# NP_001230113.1 (hexokinase-1), Sus scrofa

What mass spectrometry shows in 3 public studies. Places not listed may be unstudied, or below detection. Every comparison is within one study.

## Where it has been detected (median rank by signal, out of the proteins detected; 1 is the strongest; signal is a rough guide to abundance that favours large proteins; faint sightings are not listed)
• heart | #160 of 1300 (2 studies, 130 to 190)
• muscle satellite cells | #720 of 2700 (1 study)
• skeletal muscle | #1000 of 2100 (1 study)
• skeletal muscle (thigh) | #1100 of 1700 (1 study)